## Proteome of the 1-week-old mouse lung [1-281 of 8439]

Whole lungs were taken from PBS-perfused C57BL/6J pups of both sexes one week after birth and analysed by label-free data-independent acquisition mass spectrometry. The first postnatal weeks in mice cover the alveolar stage of lung development, when the gas-exchange surface expands by forming new septa.

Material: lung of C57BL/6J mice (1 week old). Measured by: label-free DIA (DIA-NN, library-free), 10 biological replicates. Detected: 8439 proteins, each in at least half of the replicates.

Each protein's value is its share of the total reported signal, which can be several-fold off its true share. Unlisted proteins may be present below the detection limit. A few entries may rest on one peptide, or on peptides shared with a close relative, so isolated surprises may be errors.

| Gene | Accession | Description | Amount (%) |
| --- | --- | --- | --- |
| H4c1 | P62806 | Histone H4 | 7.5 |
| Hbb-bs | A8DUK4 | Beta-globin | 5.8 |
| Hba | P01942 | Hemoglobin subunit alpha | 4.2 |
| H3c1/H3c2 | P68433 | Histone H3.1 | 2.5 |
| Actb | P60710 | Actin, cytoplasmic 1 | 2.2 |
| H1-2 | P15864 | Histone H1.2 | 1 |
| Eef1a1 | P10126 | Elongation factor 1-alpha 1 | 1 |
| Alb | P07724 | Albumin | 0.87 |
| Scgb1a1 | Q06318 | Uteroglobin | 0.86 |
| Vim | P20152 | Vimentin | 0.75 |
| H2bc18 | Q64525 | Histone H2B type 2-B | 0.68 |
| H2ac4/H2ac6/H2ac7/… | C0HKE1 | Histone H2A type 1-B | 0.65 |
| Ppia | P17742 | Peptidyl-prolyl cis-trans isomerase A | 0.63 |
| H1-4 | P43274 | Histone H1.4 | 0.6 |
| Ywhae | P62259 | 14-3-3 protein epsilon | 0.6 |
| Cbr2 | P08074 | Carbonyl reductase [NADPH] 2 | 0.46 |
| Tuba1a | P68369 | Tubulin alpha-1A chain | 0.44 |
| Ahnak | E9Q616 | AHNAK nucleoprotein (desmoyokin) | 0.4 |
| Msn | P26041 | Moesin | 0.4 |
| Myh9 | Q8VDD5 | Myosin-9 | 0.37 |
| Myl6 | Q60605 | Myosin light polypeptide 6 | 0.35 |
| Tubb4b | P68372 | Tubulin beta-4B chain | 0.34 |
| Tubb5 | P99024 | Tubulin beta-5 chain | 0.31 |
| Tagln2 | Q9WVA4 | Transgelin-2 | 0.3 |
| H1-5 | P43276 | Histone H1.5 | 0.29 |
| Pfn1 | P62962 | Profilin-1 | 0.27 |
| Rps27a | P62983 | Ubiquitin-ribosomal protein eS31 fusion protein | 0.27 |
| Gapdh | P16858 | Glyceraldehyde-3-phosphate dehydrogenase | 0.27 |
| Tuba4a | P68368 | Tubulin alpha-4A chain | 0.26 |
| Hnrnpa2b1 | O88569 | Heterogeneous nuclear ribonucleoproteins A2/B1 | 0.25 |
| Slc25a5 | P51881 | ADP/ATP translocase 2 | 0.24 |
| Hsp90ab1 | P11499 | Heat shock protein HSP 90-beta | 0.23 |
| Lgals1 | P16045 | Galectin-1 | 0.23 |
| Calm1/Calm2/Calm3 | P0DP26 | Calmodulin-1 | 0.23 |
| Ywhah | P68510 | 14-3-3 protein eta | 0.23 |
| Tpm4 | Q6IRU2 | Tropomyosin alpha-4 chain | 0.22 |
| Adh1 | P00329 | Alcohol dehydrogenase 1 | 0.22 |
| Hspa5 | P20029 | Endoplasmic reticulum chaperone BiP | 0.22 |
| Atp5f1b | P56480 | ATP synthase F(1) complex catalytic subunit beta, mitochondrial | 0.21 |
| Anxa5 | P48036 | Annexin A5 | 0.21 |
| Hsp90b1 | P08113 | Endoplasmin | 0.2 |
| Selenbp1 | P17563 | Methanethiol oxidase | 0.19 |
| Ywhaz | P63101 | 14-3-3 protein zeta/delta | 0.19 |
| Prdx1 | P35700 | Peroxiredoxin-1 | 0.19 |
| Cfl1 | P18760 | Cofilin-1 | 0.18 |
| Ca2 | P00920 | Carbonic anhydrase 2 | 0.18 |
| Hnrnpa3 | Q8BG05 | Heterogeneous nuclear ribonucleoprotein A3 | 0.18 |
| Hspa8 | P63017 | Heat shock cognate 71 kDa protein | 0.18 |
| Flna | Q8BTM8 | Filamin-A | 0.17 |
| Fhl1 | P97447 | Four and a half LIM domains protein 1 | 0.17 |
| Dpysl2 | O08553 | Dihydropyrimidinase-related protein 2 | 0.16 |
| Eef2 | P58252 | Elongation factor 2 | 0.16 |
| Gstm2 | P15626 | Glutathione S-transferase Mu 2 | 0.15 |
| Actn4 | P57780 | Alpha-actinin-4 | 0.15 |
| Calr | P14211 | Calreticulin | 0.14 |
| Atp5f1a | Q03265 | ATP synthase F(1) complex subunit alpha, mitochondrial | 0.14 |
| Aldh2 | P47738 | Aldehyde dehydrogenase, mitochondrial | 0.14 |
| Ldha | P06151 | L-lactate dehydrogenase A chain | 0.14 |
| Arf2 | Q8BSL7 | ADP-ribosylation factor 2 | 0.14 |
| Anxa2 | P07356 | Annexin A2 | 0.14 |
| H1-0 | P10922 | Histone H1.0 | 0.14 |
| Hnrnpk | P61979 | Heterogeneous nuclear ribonucleoprotein K | 0.14 |
| Tf | Q921I1 | Serotransferrin | 0.14 |
| Pdia3 | P27773 | Protein disulfide-isomerase A3 | 0.13 |
| Myl9 | Q9CQ19 | Myosin regulatory light polypeptide 9 | 0.13 |
| Rac1 | P63001 | Ras-related C3 botulinum toxin substrate 1 | 0.12 |
| Ces1d | Q8VCT4 | Carboxylesterase 1D | 0.12 |
| Rab15 | Q8K386 | Ras-related protein Rab-15 | 0.12 |
| Myl12b | Q3THE2 | Myosin regulatory light chain 12B | 0.12 |
| S100a6 | P14069 | Protein S100-A6 | 0.12 |
| Arhgdia | Q99PT1 | Rho GDP-dissociation inhibitor 1 | 0.11 |
| Pkm | P52480 | Pyruvate kinase PKM | 0.11 |
| Anxa6 | P14824 | Annexin A6 | 0.11 |
| Ager | Q62151 | Advanced glycosylation end product-specific receptor | 0.11 |
| P4hb | P09103 | Protein disulfide-isomerase | 0.11 |
| Srsf3 | P84104 | Serine/arginine-rich splicing factor 3 | 0.11 |
| Prdx6 | O08709 | Peroxiredoxin-6 | 0.11 |
| Hnrnpu | Q8VEK3 | Heterogeneous nuclear ribonucleoprotein U | 0.11 |
| S100a11 | P50543 | Protein S100-A11 | 0.11 |
| Lcp1 | Q61233 | Plastin-2 | 0.11 |
| Prdx2 | Q61171 | Peroxiredoxin-2 | 0.11 |
| Myl4 | P09541 | Myosin light chain 4 | 0.1 |
| Sftpb | P50405 | Pulmonary surfactant-associated protein B | 0.1 |
| Txn | P10639 | Thioredoxin | 0.1 |
| Eif4a1 | P60843 | Eukaryotic initiation factor 4A-I | 0.1 |
| Eno1 | P17182 | Alpha-enolase | 0.1 |
| Cdc42 | P60766 | Cell division control protein 42 homolog | 0.1 |
| Mdh2 | P08249 | Malate dehydrogenase, mitochondrial | 0.1 |
| Rpl27a | P14115 | Large ribosomal subunit protein uL15 | 0.099 |
| Sod1 | P08228 | Superoxide dismutase [Cu-Zn] | 0.098 |
| Rps9 | Q6ZWN5 | Small ribosomal subunit protein uS4 | 0.098 |
| Idh1 | O88844 | Isocitrate dehydrogenase [NADP] cytoplasmic | 0.098 |
| Rhoa | Q9QUI0 | Transforming protein RhoA | 0.097 |
| Krt19 | P19001 | Keratin, type I cytoskeletal 19 | 0.095 |
| Lyz2 | P08905 | Lysozyme C-2 | 0.094 |
| Rap1b | Q99JI6 | Ras-related protein Rap-1b | 0.094 |
| Serpinh1 | P19324 | Serpin H1 | 0.094 |
| Aqp1 | Q02013 | Aquaporin-1 | 0.094 |
| Afp | P02772 | Alpha-fetoprotein | 0.093 |
| Rps18 | P62270 | Small ribosomal subunit protein uS13 | 0.092 |
| Prdx5 | P99029 | Peroxiredoxin-5, mitochondrial | 0.09 |
| Hmgb1 | P63158 | High mobility group protein B1 | 0.09 |
| Arf5 | P84084 | ADP-ribosylation factor 5 | 0.09 |
| Tkt | P40142 | Transketolase | 0.089 |
| Hnrnpf | Q9Z2X1 | Heterogeneous nuclear ribonucleoprotein F | 0.089 |
| Dstn | Q9R0P5 | Destrin | 0.089 |
| Nme1 | P15532 | Nucleoside diphosphate kinase A | 0.088 |
| Serpinb6b | O08804 | NK13 | 0.088 |
| Vcl | Q64727 | Vinculin | 0.088 |
| Apoa1 | Q00623 | Apolipoprotein A-I | 0.087 |
| Lmna | P48678 | Prelamin-A/C | 0.087 |
| Ywhab | Q9CQV8 | 14-3-3 protein beta/alpha | 0.086 |
| Rps3 | P62908 | Small ribosomal subunit protein uS3 | 0.085 |
| Rps15a | P62245 | Small ribosomal subunit protein uS8 | 0.085 |
| Gyg1 | Q9R062 | Glycogenin-1 | 0.085 |
| Psap | Q61207 | Prosaposin | 0.084 |
| Or9g19 | Q7TR96 | Olfactory receptor 9G19 | 0.083 |
| Gnai2 | P08752 | Guanine nucleotide-binding protein G(i) subunit alpha-2 | 0.083 |
| Sh3bgrl | Q9JJU8 | Adapter Sh3bgrl | 0.082 |
| Rpl12 | P35979 | Large ribosomal subunit protein uL11 | 0.082 |
| Myh6 | Q02566 | Myosin-6 | 0.081 |
| Crip2 | Q9DCT8 | Cysteine-rich protein 2 | 0.081 |
| Mylk | Q6PDN3 | Myosin light chain kinase, smooth muscle | 0.081 |
| Myh14 | Q6URW6 | Myosin-14 | 0.081 |
| Hnrnpa1 | P49312 | Heterogeneous nuclear ribonucleoprotein A1 | 0.08 |
| Rps16 | P14131 | Small ribosomal subunit protein uS9 | 0.08 |
| Lmnb1 | P14733 | Lamin-B1 | 0.08 |
| Sec14l3 | Q5SQ27 | SEC14-like 3 (S. cerevisiae) | 0.08 |
| Rpl22 | P67984 | Large ribosomal subunit protein eL22 | 0.08 |
| Mdh1 | P14152 | Malate dehydrogenase, cytoplasmic | 0.08 |
| Anp32a | O35381 | Acidic leucine-rich nuclear phosphoprotein 32 family member A | 0.079 |
| Gnb2 | P62880 | Guanine nucleotide-binding protein G(I)/G(S)/G(T) subunit beta-2 | 0.079 |
| Rps13 | P62301 | Small ribosomal subunit protein uS15 | 0.079 |
| Cavin1 | O54724 | Caveolae-associated protein 1 | 0.079 |
| Rps25 | P62852 | Small ribosomal subunit protein eS25 | 0.078 |
| Fabp5 | Q05816 | Fatty acid-binding protein 5 | 0.078 |
| Cav1 | P49817 | Caveolin-1 | 0.078 |
| Rps6 | P62754 | Small ribosomal subunit protein eS6 | 0.078 |
| Macroh2a1 | Q9QZQ8 | Core histone macro-H2A.1 | 0.078 |
| Rps20 | P60867 | Small ribosomal subunit protein uS10 | 0.078 |
| Prdx4 | O08807 | Peroxiredoxin-4 | 0.077 |
| Rpl13 | P47963 | Large ribosomal subunit protein eL13 | 0.077 |
| Csrp1 | P97315 | Cysteine and glycine-rich protein 1 | 0.077 |
| Actn1 | Q7TPR4 | Alpha-actinin-1 | 0.077 |
| Ppib | P24369 | Peptidyl-prolyl cis-trans isomerase B | 0.076 |
| Col4a2 | P08122 | Collagen alpha-2(IV) chain | 0.076 |
| Cltc | Q68FD5 | Clathrin heavy chain 1 | 0.076 |
| Serpina1d | Q00897 | Alpha-1-antitrypsin 1-4 | 0.076 |
| Pex26 | Q8BGI5 | Peroxisome assembly protein 26 | 0.075 |
| Tagln | P37804 | Transgelin | 0.075 |
| Mif | P34884 | Macrophage migration inhibitory factor | 0.074 |
| Pcbp1 | P60335 | Poly(rC)-binding protein 1 | 0.074 |
| Gdi2 | Q61598 | Rab GDP dissociation inhibitor beta | 0.074 |
| Macf1 | Q9QXZ0 | Microtubule-actin cross-linking factor 1, isoforms 1/2/3/4 | 0.074 |
| Rplp2 | P99027 | Large ribosomal subunit protein P2 | 0.073 |
| Fus | P56959 | RNA-binding protein FUS | 0.073 |
| Ran | P62827 | GTP-binding nuclear protein Ran | 0.073 |
| Cavin2 | Q63918 | Caveolae-associated protein 2 | 0.073 |
| Rpl30 | P62889 | Large ribosomal subunit protein eL30 | 0.072 |
| Ube2v2 | Q9D2M8 | Ubiquitin-conjugating enzyme E2 variant 2 | 0.072 |
| Rpl18 | P35980 | Large ribosomal subunit protein eL18 | 0.072 |
| Pafah1b3 | Q61205 | Platelet-activating factor acetylhydrolase IB subunit alpha1 | 0.072 |
| Slc25a3 | Q8VEM8 | Solute carrier family 25 member 3 | 0.072 |
| Tpm3-rs7 | D3Z2H9 | Tropomyosin 3, related sequence 7 | 0.072 |
| Rps26 | P62855 | Small ribosomal subunit protein eS26 | 0.072 |
| Rps3a | P97351 | Small ribosomal subunit protein eS1 | 0.072 |
| Anxa3 | O35639 | Annexin A3 | 0.072 |
| Sfpq | Q8VIJ6 | Splicing factor, proline- and glutamine-rich | 0.071 |
| Tubb6 | Q922F4 | Tubulin beta-6 chain | 0.071 |
| Rpl14 | Q9CR57 | Large ribosomal subunit protein eL14 | 0.071 |
| Ttr | P07309 | Transthyretin | 0.07 |
| Rack1 | P68040 | Small ribosomal subunit protein RACK1 | 0.07 |
| Npc2 | Q9Z0J0 | NPC intracellular cholesterol transporter 2 | 0.07 |
| Rpsa | P14206 | Small ribosomal subunit protein uS2 | 0.07 |
| Rpl6 | P47911 | Large ribosomal subunit protein eL6 | 0.07 |
| Clic1 | Q9Z1Q5 | Chloride intracellular channel protein 1 | 0.069 |
| H2az1/H2az2 | P0C0S6 | Histone H2A.Z | 0.068 |
| Krt8 | P11679 | Keratin, type II cytoskeletal 8 | 0.068 |
| Hnrnph1 | O35737 | Heterogeneous nuclear ribonucleoprotein H | 0.068 |
| Itgb1 | P09055 | Integrin beta-1 | 0.068 |
| Hnrnpm | Q9D0E1 | Heterogeneous nuclear ribonucleoprotein M | 0.068 |
| Rps4x | P62702 | Small ribosomal subunit protein eS4 | 0.067 |
| Rps21 | Q9CQR2 | Small ribosomal subunit protein eS21 | 0.067 |
| Ddx39b | Q9Z1N5 | Spliceosome RNA helicase Ddx39b | 0.066 |
| Mtco2 | P00405 | Cytochrome c oxidase subunit 2 | 0.066 |
| Fn1 | P11276 | Fibronectin | 0.066 |
| H1-1 | P43275 | Histone H1.1 | 0.066 |
| Myof | Q69ZN7 | Myoferlin | 0.066 |
| Slc25a4 | P48962 | ADP/ATP translocase 1 | 0.066 |
| Fkbp1a | P26883 | Peptidyl-prolyl cis-trans isomerase FKBP1A | 0.066 |
| Rps7 | P62082 | Small ribosomal subunit protein eS7 | 0.066 |
| Rpl27 | P61358 | Large ribosomal subunit protein eL27 | 0.065 |
| Eif5a | P63242 | Eukaryotic translation initiation factor 5A-1 | 0.065 |
| Calu | O35887 | Calumenin | 0.065 |
| Ddx5 | Q61656 | Probable ATP-dependent RNA helicase DDX5 | 0.064 |
| Rpl10 | Q6ZWV3 | Large ribosomal subunit protein uL16 | 0.064 |
| Fbln5 | Q9WVH9 | Fibulin-5 | 0.064 |
| Rpl7 | P14148 | Large ribosomal subunit protein uL30 | 0.063 |
| Vcp | Q01853 | Transitional endoplasmic reticulum ATPase | 0.063 |
| Gsn | P13020 | Gelsolin | 0.063 |
| Tpi1 | P17751 | Triosephosphate isomerase | 0.063 |
| Rpl11 | Q9CXW4 | Large ribosomal subunit protein uL5 | 0.063 |
| Snrpe | P62305 | Small nuclear ribonucleoprotein E | 0.062 |
| Rpl10a | P53026 | Large ribosomal subunit protein uL1 | 0.062 |
| Sptan1 | P16546 | Spectrin alpha chain, non-erythrocytic 1 | 0.061 |
| Rps8 | P62242 | Small ribosomal subunit protein eS8 | 0.061 |
| Ywhaq | P68254 | 14-3-3 protein theta | 0.061 |
| Ehd2 | Q8BH64 | EH domain-containing protein 2 | 0.061 |
| Atp1a1 | Q8VDN2 | Sodium/potassium-transporting ATPase subunit alpha-1 | 0.06 |
| Ptges3 | Q9R0Q7 | Prostaglandin E synthase 3 | 0.06 |
| Srsf6 | Q3TWW8 | Serine/arginine-rich splicing factor 6 | 0.06 |
| Srsf2 | Q62093 | Serine/arginine-rich splicing factor 2 | 0.06 |
| Tln1 | P26039 | Talin-1 | 0.059 |
| Banf1 | O54962 | Barrier-to-autointegration factor | 0.059 |
| Hnrnpab | Q99020 | Heterogeneous nuclear ribonucleoprotein A/B | 0.059 |
| Rpl35 | Q6ZWV7 | Large ribosomal subunit protein uL29 | 0.059 |
| Ptma | P26350 | Prothymosin alpha | 0.059 |
| Myh11 | O08638 | Myosin-11 | 0.059 |
| Hnrnpc | Q9Z204 | Heterogeneous nuclear ribonucleoproteins C1/C2 | 0.058 |
| Vat1 | Q62465 | Synaptic vesicle membrane protein VAT-1 homolog | 0.058 |
| Pcbp2 | Q61990 | Poly(rC)-binding protein 2 | 0.058 |
| Rpl15 | Q9CZM2 | Large ribosomal subunit protein eL15 | 0.058 |
| Wdr1 | O88342 | WD repeat-containing protein 1 | 0.058 |
| Rps19 | Q9CZX8 | Small ribosomal subunit protein eS19 | 0.058 |
| Aldh1a1 | P24549 | Aldehyde dehydrogenase 1A1 | 0.058 |
| Idh2 | P54071 | Isocitrate dehydrogenase [NADP], mitochondrial | 0.058 |
| Rab11b | P46638 | Ras-related protein Rab-11B | 0.058 |
| Ptbp1 | P17225 | Polypyrimidine tract-binding protein 1 | 0.057 |
| Rps14 | P62264 | Small ribosomal subunit protein uS11 | 0.057 |
| Enpep | P16406 | Glutamyl aminopeptidase | 0.057 |
| Cap1 | P40124 | Adenylyl cyclase-associated protein 1 | 0.057 |
| Ckb | Q04447 | Creatine kinase B-type | 0.057 |
| Ddx3x | Q62167 | ATP-dependent RNA helicase DDX3X | 0.057 |
| Pdia6 | Q922R8 | Protein disulfide-isomerase A6 | 0.057 |
| Rpl8 | P62918 | Large ribosomal subunit protein uL2 | 0.057 |
| Rps12 | P63323 | Small ribosomal subunit protein eS12 | 0.057 |
| Col1a1 | P11087 | Collagen alpha-1(I) chain | 0.056 |
| Capza2 | P47754 | F-actin-capping protein subunit alpha-2 | 0.056 |
| Marcks | P26645 | Myristoylated alanine-rich C-kinase substrate | 0.056 |
| Myh10 | Q61879 | Myosin-10 | 0.056 |
| Rpl4 | Q9D8E6 | Large ribosomal subunit protein uL4 | 0.056 |
| Dnttip2 | Q8R2M2 | Deoxynucleotidyltransferase terminal-interacting protein 2 | 0.055 |
| Hnrnpd | Q60668 | Heterogeneous nuclear ribonucleoprotein D0 | 0.055 |
| Rps10 | P63325 | Small ribosomal subunit protein eS10 | 0.055 |
| Rpl7a | P12970 | Large ribosomal subunit protein eL8 | 0.055 |
| Vdac1 | Q60932 | Non-selective voltage-gated ion channel VDAC1 | 0.054 |
| Arpc4 | P59999 | Actin-related protein 2/3 complex subunit 4 | 0.054 |
| Rpl13a | P19253 | Large ribosomal subunit protein uL13 | 0.054 |
| Tmpo | Q61033 | Lamina-associated polypeptide 2, isoforms alpha/zeta | 0.054 |
| Hmgb2 | P30681 | High mobility group protein B2 | 0.054 |
| Hsp90aa1 | P07901 | Heat shock protein HSP 90-alpha | 0.054 |
| Rpl23 | P62830 | Large ribosomal subunit protein uL14 | 0.053 |
| Rps28 | P62858 | Small ribosomal subunit protein eS28 | 0.053 |
| Atp2a2 | O55143 | Sarcoplasmic/endoplasmic reticulum calcium ATPase 2 | 0.053 |
| Sptbn1 | Q62261 | Spectrin beta chain, non-erythrocytic 1 | 0.053 |
| Rps2 | P25444 | Small ribosomal subunit protein uS5 | 0.052 |
| Acadl | P51174 | Long-chain specific acyl-CoA dehydrogenase, mitochondrial | 0.052 |
| Nid1 | P10493 | Nidogen-1 | 0.052 |
| Hspd1 | P63038 | 60 kDa heat shock protein, mitochondrial | 0.052 |
| Hspe1 | Q64433 | 10 kDa heat shock protein, mitochondrial | 0.051 |
| Rplp0 | P14869 | Large ribosomal subunit protein uL10 | 0.051 |
| Actr2 | P61161 | Actin-related protein 2 | 0.051 |
| Tpm3 | P21107 | Tropomyosin alpha-3 chain | 0.05 |
| Col6a2 | Q02788 | Collagen alpha-2(VI) chain | 0.05 |
| Mcam | Q8R2Y2 | Cell surface glycoprotein MUC18 | 0.05 |
| Gna13 | P27601 | Guanine nucleotide-binding protein subunit alpha-13 | 0.05 |
| Rpl26 | P61255 | Large ribosomal subunit protein uL24 | 0.05 |
| Ppp1ca | P62137 | Serine/threonine-protein phosphatase PP1-alpha catalytic subunit | 0.05 |
| Ptpro | E9Q612 | Receptor-type tyrosine-protein phosphatase O | 0.05 |
| Rpl34 | Q9D1R9 | Large ribosomal subunit protein eL34 | 0.05 |
| Capzb | P47757 | F-actin-capping protein subunit beta | 0.049 |
| Krt7 | Q9DCV7 | Keratin, type II cytoskeletal 7 | 0.049 |
| Rpl3 | P27659 | Large ribosomal subunit protein uL3 | 0.049 |
| Col6a1 | Q04857 | Collagen alpha-1(VI) chain | 0.049 |
| Atp5mf | P56135 | ATP synthase F(0) complex subunit f, mitochondrial | 0.049 |
| Actg2 | P63268 | Actin, gamma-enteric smooth muscle | 0.049 |
| Gstm1 | P10649 | Glutathione S-transferase Mu 1 | 0.049 |
| Rps11 | P62281 | Small ribosomal subunit protein uS17 | 0.049 |
| Cycs | P62897 | Cytochrome c, somatic | 0.049 |
| Tgfbi | P82198 | Transforming growth factor-beta-induced protein ig-h3 | 0.049 |
| Eef1b | O70251 | Elongation factor 1-beta | 0.048 |

Uteroglobin (Scgb1a1), the main secretory product of airway club cells, and carbonyl reductase 2 (Cbr2) point to airway epithelium. Haemoglobin chains rank near the very top even after perfusion, so a sizeable blood contribution remains in this vascular organ. Vimentin, Ahnak, moesin and galectin-1 reflect the abundant mesenchymal and endothelial cells.